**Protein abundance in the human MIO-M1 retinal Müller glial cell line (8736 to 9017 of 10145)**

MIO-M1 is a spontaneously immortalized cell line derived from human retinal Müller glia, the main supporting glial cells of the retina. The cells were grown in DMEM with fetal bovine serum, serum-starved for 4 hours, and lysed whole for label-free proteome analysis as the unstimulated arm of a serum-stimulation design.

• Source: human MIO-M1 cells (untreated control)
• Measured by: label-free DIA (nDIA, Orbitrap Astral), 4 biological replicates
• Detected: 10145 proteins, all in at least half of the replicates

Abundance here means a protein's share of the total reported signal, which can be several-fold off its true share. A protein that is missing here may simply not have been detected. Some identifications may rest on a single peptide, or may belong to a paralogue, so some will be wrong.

| Gene | Protein name | Amount (ppm) |
| --- | --- | --- |
| CCNL2 | Cyclin-L2 | 2.6 |
| DSP | Desmoplakin | 2.6 |
| UMAD1 | UBAP1-MVB12-associated (UMA)-domain containing protein 1 | 2.6 |
| AKIP1 | A-kinase-interacting protein 1 | 2.6 |
| EFCAB7 | EF-hand calcium-binding domain-containing protein 7 | 2.6 |
| FOXO3B | Forkhead box protein O3B | 2.6 |
| PDE4A | 3',5'-cyclic-AMP phosphodiesterase 4A | 2.6 |
| HOXC10 | Homeobox protein Hox-C10 | 2.6 |
| ACOX2 | Peroxisomal acyl-coenzyme A oxidase 2 | 2.6 |
| TROAP | Tastin | 2.6 |
| ARSF | Arylsulfatase F | 2.6 |
| GPM6B | Neuronal membrane glycoprotein M6-b | 2.6 |
| DKK1 | Dickkopf-related protein 1 | 2.5 |
| LRIG2 | Leucine-rich repeats and immunoglobulin-like domains protein 2 | 2.5 |
| RAB11FIP1 | Rab11 family-interacting protein 1 | 2.5 |
| RNF168 | E3 ubiquitin-protein ligase RNF168 | 2.5 |
| GK5 | Glycerol kinase 5 | 2.5 |
| UBALD1 | UBA-like domain-containing protein 1 | 2.5 |
| RFFL | E3 ubiquitin-protein ligase rififylin | 2.5 |
| C1orf226 | Uncharacterized protein C1orf226 | 2.5 |
| TBC1D16 | TBC1 domain family member 16 | 2.5 |
| ZNF518B | Zinc finger protein 518B | 2.5 |
| SPARCL1 | SPARC-like protein 1 | 2.5 |
| FANCC | Fanconi anemia group C protein | 2.5 |
| ANGPTL6 | Angiopoietin-related protein 6 | 2.5 |
| HIGD2A | HIG1 domain family member 2A, mitochondrial | 2.5 |
| MACIR | Macrophage immunometabolism regulator | 2.5 |
| CADPS | Calcium-dependent secretion activator 1 | 2.5 |
| XAF1 | XIAP-associated factor 1 | 2.5 |
| PAOX | Peroxisomal N(1)-acetyl-spermine/spermidine oxidase | 2.5 |
| AOC1 | Diamine oxidase [copper-containing] | 2.5 |
| TMEM69 | Transmembrane protein 69 | 2.5 |
| TRAF3 | TNF receptor-associated factor 3 | 2.5 |
| AMIGO2 | Amphoterin-induced protein 2 | 2.5 |
| KIF3C | Kinesin-like protein KIF3C | 2.5 |
| STARD10 | START domain-containing protein 10 | 2.5 |
| GBA2 | Non-lysosomal glucosylceramidase | 2.5 |
| ADAM19 | Disintegrin and metalloproteinase domain-containing protein 19 | 2.5 |
| TSPYL2 | Testis-specific Y-encoded-like protein 2 | 2.5 |
| SUCO | SUN domain-containing ossification factor | 2.5 |
| PXYLP1 | 2-phosphoxylose phosphatase 1 | 2.5 |
| LY96 | Lymphocyte antigen 96 | 2.5 |
| RNF11 | RING finger protein 11 | 2.5 |
| EXO1 | Exonuclease 1 | 2.5 |
| ENKD1 | Enkurin domain-containing protein 1 | 2.5 |
| LATS2 | Serine/threonine-protein kinase LATS2 | 2.5 |
| PROSER3 | Proline and serine-rich protein 3 | 2.5 |
| UBXN2B | UBX domain-containing protein 2B | 2.5 |
| KAT6B | Histone acetyltransferase KAT6B | 2.5 |
| OXLD1 | Oxidoreductase-like domain-containing protein 1 | 2.5 |
| GLT1D1 | Glycosyltransferase 1 domain-containing protein 1 | 2.5 |
| IFT43 | Intraflagellar transport protein 43 homolog | 2.5 |
| RNF6 | E3 ubiquitin-protein ligase RNF6 | 2.5 |
| FBXW2 | F-box/WD repeat-containing protein 2 | 2.5 |
| SLC66A2 | Solute carrier family 66 member 2 | 2.5 |
| VPS9D1 | VPS9 domain-containing protein 1 | 2.5 |
| PHF19 | PHD finger protein 19 | 2.5 |
| ADCY7 | Adenylate cyclase type 7 | 2.5 |
| TMEM26 | Transmembrane protein 26 | 2.5 |
| PET117 | Protein PET117 homolog, mitochondrial | 2.5 |
| SLC35F5 | Solute carrier family 35 member F5 | 2.5 |
| SLC16A2 | Monocarboxylate transporter 8 | 2.5 |
| ELFN1 | Protein ELFN1 | 2.5 |
| RHBDD3 | Rhomboid domain-containing protein 3 | 2.5 |
| SRGAP3 | SLIT-ROBO Rho GTPase-activating protein 3 | 2.5 |
| ILDR2 | Immunoglobulin-like domain-containing receptor 2 | 2.5 |
| ANTKMT | Adenine nucleotide translocase lysine N-methyltransferase | 2.5 |
| GMCL1 | Germ cell-less protein-like 1 | 2.5 |
| PAQR3 | Progestin and adipoQ receptor family member 3 | 2.5 |
| PPFIA4 | Liprin-alpha-4 | 2.5 |
| PLEKHJ1 | Pleckstrin homology domain-containing family J member 1 | 2.4 |
| LRIG3 | Leucine-rich repeats and immunoglobulin-like domains protein 3 | 2.4 |
| MFSD11 | UNC93-like protein MFSD11 | 2.4 |
| DEPDC5 | GATOR1 complex protein DEPDC5 | 2.4 |
| MSANTD3 | Myb/SANT-like DNA-binding domain-containing protein 3 | 2.4 |
| LHFPL2 | LHFPL tetraspan subfamily member 2 protein | 2.4 |
| ZNF791 | Zinc finger protein 791 | 2.4 |
| ACVR1B | Activin receptor type-1B | 2.4 |
| ARHGAP27 | Rho GTPase-activating protein 27 | 2.4 |
| DTNB | Dystrobrevin beta | 2.4 |
| RADX | RPA-related protein RADX | 2.4 |
| METTL25 | Probable methyltransferase-like protein 25 | 2.4 |
| ZNF48 | Zinc finger protein 48 | 2.4 |
| DBF4 | Protein DBF4 homolog A | 2.4 |
| CPEB1 | Cytoplasmic polyadenylation element-binding protein 1 | 2.4 |
| CHIC2 | Cysteine-rich hydrophobic domain-containing protein 2 | 2.4 |
| PCDHGB2 | Protocadherin gamma-B2 | 2.4 |
| SRF | Serum response factor | 2.4 |
| ABTB2 | Ankyrin repeat and BTB/POZ domain-containing protein 2 | 2.4 |
| ANKRD13C | Ankyrin repeat domain-containing protein 13C | 2.4 |
| KCTD20 | BTB/POZ domain-containing protein KCTD20 | 2.4 |
| CFAP418 | Cilia- and flagella-associated protein 418 | 2.4 |
| METTL6 | tRNA N(3)-cytidine methyltransferase METTL6 | 2.4 |
| CHST3 | Carbohydrate sulfotransferase 3 | 2.4 |
| ETFRF1 | Electron transfer flavoprotein regulatory factor 1 | 2.4 |
| MAP3K1 | Mitogen-activated protein kinase kinase kinase 1 | 2.4 |
| THBS4 | Thrombospondin-4 | 2.4 |
| KLHL18 | Kelch-like protein 18 | 2.4 |
| NECTIN1 | Nectin-1 | 2.4 |
| MFHAS1 | Malignant fibrous histiocytoma-amplified sequence 1 | 2.4 |
| SETD5 | Histone-lysine N-methyltransferase SETD5 | 2.4 |
| SAMD8 | Sphingomyelin synthase-related protein 1 | 2.4 |
| SLC26A11 | Sodium-independent sulfate anion transporter | 2.4 |
| CDC37L1 | Hsp90 co-chaperone Cdc37-like 1 | 2.4 |
| CNKSR3 | Connector enhancer of kinase suppressor of ras 3 | 2.4 |
| PLPP5 | Phospholipid phosphatase 5 | 2.4 |
| ELL2 | RNA polymerase II elongation factor ELL2 | 2.4 |
| RPP21 | Ribonuclease P protein subunit p21 | 2.4 |
| PODNL1 | Podocan-like protein 1 | 2.4 |
| RNF138 | E3 ubiquitin-protein ligase RNF138 | 2.4 |
| PHETA1 | Sesquipedalian-1 | 2.4 |
| CCDC82 | Coiled-coil domain-containing protein 82 | 2.4 |
| SLC25A30 | Kidney mitochondrial carrier protein 1 | 2.4 |
| KLHDC2 | Kelch domain-containing protein 2 | 2.4 |
| KIAA0513 | Uncharacterized protein KIAA0513 | 2.4 |
| KIAA1549 | UPF0606 protein KIAA1549 | 2.4 |
| RUNDC1 | RUN domain-containing protein 1 | 2.4 |
| ANGEL1 | Protein angel homolog 1 | 2.4 |
| CEP112 | Centrosomal protein of 112 kDa | 2.4 |
| GANC | Neutral alpha-glucosidase C | 2.4 |
| CLIP4 | CAP-Gly domain-containing linker protein 4 | 2.4 |
| DTD2 | D-aminoacyl-tRNA deacylase 2 | 2.4 |
| ARMCX4 | Armadillo repeat-containing X-linked protein 4 | 2.4 |
| RNFT1 | E3 ubiquitin-protein ligase RNFT1 | 2.4 |
| PDCD1LG2 | Programmed cell death 1 ligand 2 | 2.4 |
| FAXC | Failed axon connections homolog | 2.3 |
| PGBD3 | PiggyBac transposable element-derived protein 3 | 2.3 |
| FBXO5 | F-box only protein 5 | 2.3 |
| MYORG | Myogenesis-regulating glycosidase | 2.3 |
| BMPR1A | Bone morphogenetic protein receptor type-1A | 2.3 |
| IRF6 | Interferon regulatory factor 6 | 2.3 |
| CARD8 | Caspase recruitment domain-containing protein 8 | 2.3 |
| SLX4 | Structure-specific endonuclease subunit SLX4 | 2.3 |
| HROB | Homologous recombination OB-fold protein | 2.3 |
| CIB1 | Calcium and integrin-binding protein 1 | 2.3 |
| SLFN12 | Ribonuclease SLFN12 | 2.3 |
| RNF115 | E3 ubiquitin-protein ligase RNF115 | 2.3 |
| CYB5D2 | Neuferricin | 2.3 |
| CEP63 | Centrosomal protein of 63 kDa | 2.3 |
| CPT1C | Palmitoyl thioesterase CPT1C | 2.3 |
| ARHGAP39 | Rho GTPase-activating protein 39 | 2.3 |
| TPGS2 | Tubulin polyglutamylase complex subunit 2 | 2.3 |
| SPANXB1 | Sperm protein associated with the nucleus on the X chromosome B1 | 2.3 |
| STARD3 | StAR-related lipid transfer protein 3 | 2.3 |
| N4BP2L2 | NEDD4-binding protein 2-like 2 | 2.3 |
| FGFR1 | Fibroblast growth factor receptor 1 | 2.3 |
| UNC50 | Protein unc-50 homolog | 2.3 |
| ZNF771 | Zinc finger protein 771 | 2.3 |
| TASP1 | Threonine aspartase 1 | 2.3 |
| UTY | Histone demethylase UTY | 2.3 |
| PIK3CD | Phosphatidylinositol 4,5-bisphosphate 3-kinase catalytic subunit delta isoform | 2.3 |
| KRCC1 | Lysine-rich coiled-coil protein 1 | 2.3 |
| GLIS3 | Zinc finger protein GLIS3 | 2.3 |
| TCF19 | Transcription factor 19 | 2.3 |
| MOSPD3 | Motile sperm domain-containing protein 3 | 2.3 |
| DHX58 | ATP-dependent RNA helicase DHX58 | 2.3 |
| TUB | Tubby protein homolog | 2.3 |
| PCMTD2 | Protein-L-isoaspartate O-methyltransferase domain-containing protein 2 | 2.3 |
| KLHL13 | Kelch-like protein 13 | 2.3 |
| MORN2 | MORN repeat-containing protein 2 | 2.3 |
| MPO | Myeloperoxidase | 2.3 |
| MAGI2 | Membrane-associated guanylate kinase, WW and PDZ domain-containing protein 2 | 2.3 |
| SLC12A5 | Solute carrier family 12 member 5 | 2.3 |
| CFAP97 | Cilia- and flagella-associated protein 97 | 2.3 |
| LMBRD1 | Lysosomal cobalamin transport escort protein LMBD1 | 2.3 |
| DNAL1 | Dynein axonemal light chain 1 | 2.3 |
| NEB | Nebulin | 2.3 |
| DESI2 | Deubiquitinase DESI2 | 2.3 |
| ZBTB12 | Zinc finger and BTB domain-containing protein 12 | 2.3 |
| DONSON | Protein downstream neighbor of Son | 2.3 |
| CLK4 | Dual specificity protein kinase CLK4 | 2.3 |
| TRIML2 | Probable E3 ubiquitin-protein ligase TRIML2 | 2.3 |
| CFLAR | CASP8 and FADD-like apoptosis regulator | 2.3 |
| MAGEH1 | Melanoma-associated antigen H1 | 2.3 |
| BMAL1 | Basic helix-loop-helix ARNT-like protein 1 | 2.3 |
| ANKS6 | Ankyrin repeat and SAM domain-containing protein 6 | 2.3 |
| HOPX | Homeodomain-only protein | 2.3 |
| FAM110B | Protein FAM110B | 2.3 |
| PASK | PAS domain-containing serine/threonine-protein kinase | 2.3 |
| CCDC14 | Coiled-coil domain-containing protein 14 | 2.3 |
| C4orf33 | UPF0462 protein C4orf33 | 2.3 |
| HAL | Histidine ammonia-lyase | 2.2 |
| CCDC85A | Coiled-coil domain-containing protein 85A | 2.2 |
| FOXN3 | Forkhead box protein N3 | 2.2 |
| RTP4 | Receptor-transporting protein 4 | 2.2 |
| FANCE | Fanconi anemia group E protein | 2.2 |
| SPRY4 | Protein sprouty homolog 4 | 2.2 |
| KLF4 | Krueppel-like factor 4 | 2.2 |
| MIER3 | Mesoderm induction early response protein 3 | 2.2 |
| MEGF9 | Multiple epidermal growth factor-like domains protein 9 | 2.2 |
| COA8 | Cytochrome c oxidase assembly factor 8 | 2.2 |
| ABCC10 | ATP-binding cassette sub-family C member 10 | 2.2 |
| AKAP7 | A-kinase anchor protein 7 isoform gamma | 2.2 |
| MAML1 | Mastermind-like protein 1 | 2.2 |
| HELB | DNA helicase B | 2.2 |
| C11orf96 | Uncharacterized protein C11orf96 | 2.2 |
| JOSD2 | Josephin-2 | 2.2 |
| ZNF224 | Zinc finger protein 224 | 2.2 |
| SMIM7 | Small integral membrane protein 7 | 2.2 |
| SPRED1 | Sprouty-related, EVH1 domain-containing protein 1 | 2.2 |
| TOB1 | Protein Tob1 | 2.2 |
| PIGM | GPI alpha-1,4-mannosyltransferase I, catalytic subunit | 2.2 |
| SMIM26 | Small integral membrane protein 26 | 2.2 |
| CEP95 | Centrosomal protein of 95 kDa | 2.2 |
| FAM200C | Protein FAM200C | 2.2 |
| MDFI | MyoD family inhibitor | 2.2 |
| PDGFRA | Platelet-derived growth factor receptor alpha | 2.2 |
| ID4 | DNA-binding protein inhibitor ID-4 | 2.2 |
| ETV3 | ETS translocation variant 3 | 2.2 |
| KIF26B | Kinesin-like protein KIF26B | 2.2 |
| MAPK11 | Mitogen-activated protein kinase 11 | 2.2 |
| SCLT1 | Sodium channel and clathrin linker 1 | 2.2 |
| ADCK1 | AarF domain-containing protein kinase 1 | 2.2 |
| KLHL24 | Kelch-like protein 24 | 2.2 |
| ZNF703 | Zinc finger protein 703 | 2.2 |
| FREM2 | FRAS1-related extracellular matrix protein 2 | 2.2 |
| LPL | Lipoprotein lipase | 2.2 |
| GAS8 | Dynein regulatory complex subunit 4 | 2.2 |
| ACTMAP | Actin maturation protease | 2.2 |
| HPS4 | BLOC-3 complex member HPS4 | 2.2 |
| SHQ1 | Protein SHQ1 homolog | 2.2 |
| ESCO1 | N-acetyltransferase ESCO1 | 2.2 |
| ZBTB14 | Zinc finger and BTB domain-containing protein 14 | 2.2 |
| TINF2 | TERF1-interacting nuclear factor 2 | 2.2 |
| DEAF1 | Deformed epidermal autoregulatory factor 1 homolog | 2.2 |
| SOWAHD | Ankyrin repeat domain-containing protein SOWAHD | 2.2 |
| TBC1D12 | TBC1 domain family member 12 | 2.2 |
| PIGBOS1 | Protein PIGBOS1 | 2.2 |
| ZBTB17 | Zinc finger and BTB domain-containing protein 17 | 2.2 |
| BTN3A2 | Butyrophilin subfamily 3 member A2 | 2.2 |
| DGKQ | Diacylglycerol kinase theta | 2.2 |
| TGFBR2 | TGF-beta receptor type-2 | 2.2 |
| ZNF444 | Zinc finger protein 444 | 2.2 |
| IQCE | IQ domain-containing protein E | 2.2 |
| KBTBD6 | Kelch repeat and BTB domain-containing protein 6 | 2.2 |
| PTGIS | Prostacyclin synthase | 2.2 |
| ZFP64 | Zinc finger protein 64 | 2.2 |
| MTF2 | Metal-response element-binding transcription factor 2 | 2.2 |
| RYBP | RING1 and YY1-binding protein | 2.2 |
| SAYSD1 | SAYSvFN domain-containing protein 1 | 2.2 |
| ZNF777 | Zinc finger protein 777 | 2.2 |
| EPSTI1 | Epithelial-stromal interaction protein 1 | 2.2 |
| NKAPD1 | Uncharacterized protein NKAPD1 | 2.2 |
| CSDC2 | Cold shock domain-containing protein C2 | 2.2 |
| USP30 | Ubiquitin carboxyl-terminal hydrolase 30 | 2.2 |
| CMTM4 | CKLF-like MARVEL transmembrane domain-containing protein 4 | 2.2 |
| CSRP3 | Cysteine and glycine-rich protein 3 | 2.2 |
| OAF | Out at first protein homolog | 2.2 |
| SMPDL3A | Cyclic GMP-AMP phosphodiesterase SMPDL3A | 2.2 |
| MLC1 | Membrane protein MLC1 | 2.2 |
| UVSSA | UV-stimulated scaffold protein A | 2.2 |
| HYCC2 | Hyccin 2 | 2.2 |
| FST | Follistatin | 2.2 |
| WNK3 | Serine/threonine-protein kinase WNK3 | 2.2 |
| RPGR | X-linked retinitis pigmentosa GTPase regulator | 2.2 |
| ADGRA3 | Adhesion G protein-coupled receptor A3 | 2.2 |
| HEPH | Hephaestin | 2.2 |
| LIPT2 | Octanoyl-[acyl-carrier-protein]:protein N-octanoyltransferase LIPT2, mitochondrial | 2.2 |
| RNF187 | E3 ubiquitin-protein ligase RNF187 | 2.2 |
| SERPINB7 | Serpin B7 | 2.2 |
| SGK3 | Serine/threonine-protein kinase Sgk3 | 2.2 |
| COX10 | Protoheme IX farnesyltransferase, mitochondrial | 2.2 |
| OGG1 | N-glycosylase/DNA lyase | 2.1 |
| TIGD5 | Tigger transposable element-derived protein 5 | 2.1 |
| CCNQ | Cyclin-Q | 2.1 |
| TCEANC2 | Transcription elongation factor A N-terminal and central domain-containing protein 2 | 2.1 |
| DACT1 | Dapper homolog 1 | 2.1 |
| BRI3 | Membrane protein BRI3 | 2.1 |
| CCDC152 | Coiled-coil domain-containing protein 152 | 2.1 |
| ID2 | DNA-binding protein inhibitor ID-2 | 2.1 |
| SLC41A2 | Solute carrier family 41 member 2 | 2.1 |
| C1QL1 | C1q-related factor | 2.1 |
| FGFRL1 | Fibroblast growth factor receptor-like 1 | 2.1 |
| SDCBP2 | Syntenin-2 | 2.1 |
| ZNF865 | Zinc finger protein 865 | 2.1 |
| TTC8 | Tetratricopeptide repeat protein 8 | 2.1 |
| SLC41A1 | Solute carrier family 41 member 1 | 2.1 |
| ZDHHC14 | Palmitoyltransferase ZDHHC14 | 2.1 |
| SLC12A8 | Solute carrier family 12 member 8 | 2.1 |
| JAM2 | Junctional adhesion molecule B | 2.1 |
| BAALC | Brain and acute leukemia cytoplasmic protein | 2.1 |
| ITIH5 | Inter-alpha-trypsin inhibitor heavy chain H5 | 2.1 |